# PA1122 – Peptide deformylase in Pseudomonas aeruginosa

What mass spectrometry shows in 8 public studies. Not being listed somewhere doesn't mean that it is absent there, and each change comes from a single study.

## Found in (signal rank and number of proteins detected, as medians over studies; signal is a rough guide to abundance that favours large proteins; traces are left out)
  cultured cells  no. 1300 of 3300 (6 studies, 390 to 1500)

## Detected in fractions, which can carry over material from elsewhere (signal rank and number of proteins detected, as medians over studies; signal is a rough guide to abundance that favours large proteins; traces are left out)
  cultured cells, soluble fraction  no. 510 of 2200 (1 study)

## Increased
  Pseudomonas aeruginosa cultured in LB medium to early stationary phase | oxaborole-resistant mutant 7 vs wild type | 1.5× (n=4)

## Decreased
  Pseudomonas aeruginosa clinical isolate LESB58 grown in cation-adjusted Mueller-Hinton broth | carbenicillin (4 h) vs untreated 4 h control | 1.9× (n=4)